## LPC 16:2

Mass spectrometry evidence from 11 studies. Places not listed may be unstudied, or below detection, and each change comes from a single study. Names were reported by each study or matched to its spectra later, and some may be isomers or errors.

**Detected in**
- liver (Mus musculus)	2 studies
- mother bulb (Corydalis yanhusuo)	1 study
- son bulb (Corydalis yanhusuo)	1 study
- jejunum lumen (Homo sapiens)	1 study
- gastroesophageal junction (Mus musculus)	1 study
- blood serum (Mus musculus)	1 study
- blood plasma (Mus musculus)	1 study
- lung (Mus musculus)	1 study
- flag leaf (Oryza sativa)	1 study
- leaf (Oryza sativa)	1 study
- optic chiasm (Xenopus laevis)	1 study
- optic tectum (Xenopus laevis)	1 study

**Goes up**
- serum of adult mice | whole-body Gclc knockout vs wild type, both tamoxifen-treated | 3.1× (n=4)
- mother bulbs of field-grown Corydalis yanhusuo | maturity period vs expansion period | 3.1× (n=3)
- son bulbs of field-grown Corydalis yanhusuo | maturity period vs expansion period | 2× (n=3)

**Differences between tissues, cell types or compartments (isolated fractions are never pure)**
- Corydalis yanhusuo | son bulb vs mother bulb, expansion period | 1.6× higher (n=3)